cdr-4 CaDmium Responsive, Caenorhabditis elegans [G5EDZ7]

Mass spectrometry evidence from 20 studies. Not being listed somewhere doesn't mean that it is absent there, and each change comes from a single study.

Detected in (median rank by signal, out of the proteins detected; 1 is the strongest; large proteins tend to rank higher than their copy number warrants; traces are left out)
- larva; no. 960 of 3300 (1 study)
- young adult; no. 1200 of 4900 (3 studies, 650 to 3700)
- whole body; no. 1300 of 4900 (4 studies, 770 to 1600)
- dauer larva; no. 1000 of 3100 (1 study)
- whole animal; no. 1400 of 5000 (3 studies, 1100 to 1800)
- whole organism; no. 1400 of 4100 (6 studies, 780 to 2500)
- intestine; no. 1300 of 2100 (1 study)

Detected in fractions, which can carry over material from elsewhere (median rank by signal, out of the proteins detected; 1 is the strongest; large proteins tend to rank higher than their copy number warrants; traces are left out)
- whole animal, polysomes; no. 790 of 2900 (1 study)

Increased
- insoluble protein aggregates from Caenorhabditis elegans; day 6 vs day 0, wild type: 3.4× (n=3)
- whole Caenorhabditis elegans worms; ufd-3 mutant vs wild type: 2.3× (n=3)
- whole day-5 adult Caenorhabditis elegans (smg-1 background strain PD8120) grown at 25°C; D76N β2-microglobulin expression vs control strain: 4.5× (n=3)
- 1-day-old adult Caenorhabditis elegans wild-type worms; cisplatin (300 ug/ml, 6 h) vs untreated: 2.6× (n=4)
- 1-day-old adult Caenorhabditis elegans sek-1 mutant worms; cisplatin (300 ug/ml, 6 h) vs untreated, in sek-1 mutants: 1.5× (n=4)

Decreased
- whole adult C. elegans worms; day 5 vs day 1 of adulthood, wild type: 1.7× (n=4)
- whole adult Caenorhabditis elegans worms fed E. coli HT115; ncl-1 RNAi vs control RNAi at adult day 2: 1.7× (n=5)
- whole adult Caenorhabditis elegans worms fed E. coli HT115; ncl-1 RNAi vs control RNAi at adult day 6: 1.8× (n=5)
- whole 4-day-old adult Caenorhabditis elegans EG1285 unc-47p::GFP GABAergic reporter worms; 200 µg/mL silica nanoparticles vs water mock control: 1.9× (n=6)

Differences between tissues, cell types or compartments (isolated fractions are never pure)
- Caenorhabditis elegans; gonad vs intestine, tissue pooled from five worms: quantified only in intestine, 5 worms (n=4)
- Caenorhabditis elegans; gonad vs intestine: 60× lower (n=3)